== ACH1 (Aconitate hydratase___(1 of 1) 4.2.1.3 - Aconitate hydratase / Citrate(isocitrate) hydro-lyase) in Chlamydomonas reinhardtii ==

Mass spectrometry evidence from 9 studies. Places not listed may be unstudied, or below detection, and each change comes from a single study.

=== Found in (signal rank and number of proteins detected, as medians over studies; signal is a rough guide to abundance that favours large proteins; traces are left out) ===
- cultured cells — #47 of 2000 (7 studies, 5 to 300)

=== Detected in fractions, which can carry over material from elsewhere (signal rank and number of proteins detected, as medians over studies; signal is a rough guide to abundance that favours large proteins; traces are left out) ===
- cultured cells, thylakoid membranes — #19 of 1300 (1 study)
- cultured cells, culture medium — #110 of 690 (1 study)